**Os04g0206700 (Glycosyltransferase) in Oryza sativa**

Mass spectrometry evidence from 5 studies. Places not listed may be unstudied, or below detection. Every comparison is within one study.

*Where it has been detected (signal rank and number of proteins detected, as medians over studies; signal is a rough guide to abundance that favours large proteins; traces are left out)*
leaf	#1400 of 7500 (3 studies, 1300 to 2200)
seedling	#1500 of 4200 (1 study)
shoot	#2500 of 4300 (1 study)
shoot (Oryza sativa with Rhizoctonia solani)	#2500 of 4300 (1 study)
seed	#3400 of 6000 (1 study)

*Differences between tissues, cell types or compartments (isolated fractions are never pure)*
seed vs leaf — Oryza sativa — 3.6× lower (n=3)